## Rattus norvegicus Tuba1c (Tubulin alpha-1C chain)

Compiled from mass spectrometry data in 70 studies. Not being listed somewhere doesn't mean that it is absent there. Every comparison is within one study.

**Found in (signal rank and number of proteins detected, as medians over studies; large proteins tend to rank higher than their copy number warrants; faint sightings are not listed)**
- frontal cortex [no. 28 of 4800 (1 study)]
- brain [no. 27 of 3300 (5 studies, 4 to 3700)]
- submandibular gland [no. 34 of 4700 (1 study)]
- lung [no. 32 of 3900 (2 studies, 24 to 40)]
- testis [no. 32 of 3000 (4 studies, 25 to 730)]
- liver microtissues [no. 27 of 880 (1 study)]
- lateral septum [no. 67 of 3800 (1 study)]
- spleen [no. 59 of 2600 (1 study)]
- primary hepatocytes [no. 89 of 2200 (1 study)]
- atrial cardiomyocytes [no. 130 of 4400 (1 study)]
- bone marrow mesenchymal stromal cells [no. 220 of 7300 (1 study)]
- cerebral cortex [no. 170 of 3900 (1 study)]
- blood [no. 100 of 1400 (1 study)]
- NR8383 cells [no. 190 of 3700 (2 studies, 42 to 340)]
- skin [no. 88 of 780 (1 study)]
- liver [no. 170 of 2800 (13 studies, middle half 110 to 530)]
- cardiomyocytes [no. 200 of 3500 (4 studies, 46 to 990)]
- prostate [no. 220 of 3900 (1 study)]
- spinal cord [no. 260 of 5500 (4 studies, 4 to 1500)]
- kidney [no. 250 of 4000 (6 studies, 53 to 1500)]
- skeletal muscle [no. 250 of 2600 (2 studies, 180 to 310)]
- thymus [no. 420 of 3800 (1 study)]
- cultured neuronal cells [no. 540 of 6300 (1 study)]
- PC12 cells [no. 410 of 3600 (3 studies, 9 to 880)]
- INS-1E cells [no. 560 of 6300 (2 studies, 13 to 1100)]
- trigeminal ganglion [no. 600 of 4800 (1 study)]
- urine [no. 390 of 1900 (1 study)]
- cerebrospinal fluid [no. 290 of 990 (1 study)]
- heart [no. 620 of 4300 (6 studies, 290 to 2800)]
- NR8383 macrophages [no. 340 of 1300 (1 study)]
- astrocytes [no. 700 of 3700 (1 study)]
- colon [no. 670 of 1800 (1 study)]
- INS-1 cells [no. 1200 of 5000 (1 study)]
- ovary [no. 800 of 2400 (1 study)]
- RCS cells [no. 950 of 3400 (1 study)]
- primitive heart tube [no. 1700 of 7100 (1 study)]
- cardiomyocyte-neuron co-culture [no. 1000 of 2500 (1 study)]
- heart primordium [no. 2100 of 7200 (1 study)]
- cardiac fibroblasts [no. 1400 of 2800 (1 study)]
- kidney tubules [no. 2500 of 5900 (1 study)]
- right atrium [no. 2700 of 5700 (1 study)]
- neurointermediate lobe of pituitary [no. 3100 of 7000 (1 study)]
- INS-1 832/13 cells [no. 2300 of 3200 (1 study)]
- left atrium [no. 3000 of 5600 (1 study)]
- glomerulus [no. 4100 of 6200 (1 study)]

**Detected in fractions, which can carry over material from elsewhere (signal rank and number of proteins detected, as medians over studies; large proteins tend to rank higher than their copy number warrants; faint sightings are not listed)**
- INS-1E cells, cytoplasm [no. 14 of 6800 (1 study)]
- INS-1E cells, nucleus [no. 23 of 9300 (1 study)]
- INS-1E cells, membranes [no. 35 of 9300 (1 study)]
- cultured neuronal cells, culture medium [no. 58 of 2900 (1 study)]
- liver, microsomes [no. 120 of 5400 (1 study)]
- L6 myoblasts, membranes [no. 170 of 6200 (1 study)]
- cardiomyocytes, membranes and myofilaments [no. 110 of 1500 (1 study)]
- spermatids, manchette [no. 120 of 1700 (1 study)]
- right ventricle, mitochondria [no. 160 of 2500 (1 study)]
- neonatal ventricular myocytes, culture medium [no. 100 of 620 (1 study)]

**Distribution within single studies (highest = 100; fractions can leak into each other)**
- right atrium 100, left atrium 85, right ventricle 40, left ventricle 12
- brain 100, testis 50, lung 42, spleen 34, down to skeletal muscle 11
- testis 100, lung 96, kidney 66, skeletal muscle 25
- fractions of INS-1E cells: cytoplasm 100, nucleus 38, whole 28, membranes 10

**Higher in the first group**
- rat PC12 cells (total cell lysate); ATG5 knockout vs wild type: 1.5x (n=3)

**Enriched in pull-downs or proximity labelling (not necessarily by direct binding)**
- anti-FLAG pull-downs from rat INS-1E cells transfected with Flag-TSC22D1 or empty Flag vector vs anti-FLAG pull-downs from rat INS-1E cells transfected with empty Flag vector; Flag-TSC22D1 pull-down vs Flag vector control, both at 2 mM glucose: 5.5x (n=3)
- anti-FLAG pull-downs from rat INS-1E cells transfected with Flag-TSC22D1 or empty Flag vector; Flag-TSC22D1 pull-down vs Flag vector control, both at 20 mM glucose: 4x (n=3)
- anti-HA pull-downs from rat INS-1E cells; Tent5a wild-type pull-down vs uninduced control pull-down: 3.2x (n=4)
- anti-HA pull-downs from rat INS-1E cells; catalytically inactive Tent5a M1 pull-down vs uninduced control pull-down: 5.3x (n=4)

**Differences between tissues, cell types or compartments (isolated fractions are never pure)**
- Rattus norvegicus; brain vs liver: quantified only in liver (n=3)
- Rattus norvegicus; cardiac fibroblasts vs cardiomyocytes: 1.8x lower (n=3)
- Rattus norvegicus INS-1E cells; cytoplasm vs total lysate: 2.4x higher (n=3)
- Rattus norvegicus INS-1E cells; membrane fraction vs total lysate: 3.2x lower (n=3)
- Rattus norvegicus; tubules vs glomeruli, after ex vivo perifusion: 3.4x higher (n=3)
- heart tissue of rats; left atrium vs left ventricle: 5.9x higher (n=3)
- Rattus norvegicus; liver vs brain: 6.4x lower (n=8, technical repeats)
- Rattus norvegicus; skeletal muscle vs liver, both fresh frozen: 2.9x lower (n=4)
- heart tissue of rats; right atrium vs right ventricle: 2.5x higher (n=3)
- Rattus norvegicus; leg muscle vs kidney: 2.4x lower (n=4)
- Rattus norvegicus; testis vs liver, both fresh frozen: 2.2x higher (n=4)
- Rattus norvegicus; testis vs kidney: 1.5x higher (n=4)